Title: MED10 – Mediator of RNA polymerase II transcription subunit 10, Chlorocebus sabaeus [A0A0D9RXN7]

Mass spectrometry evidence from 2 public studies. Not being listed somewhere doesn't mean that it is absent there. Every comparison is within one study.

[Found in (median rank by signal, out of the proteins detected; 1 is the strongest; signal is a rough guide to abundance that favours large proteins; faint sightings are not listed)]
* COS-7 cells — rank 4300 of 7900 (1 study)
* Vero E6 cells — rank 3900 of 6100 (1 study)
* Vero E6 cells (Chlorocebus sabaeus with Severe acute respiratory syndrome coronavirus 2) — rank 4100 of 6100 (1 study)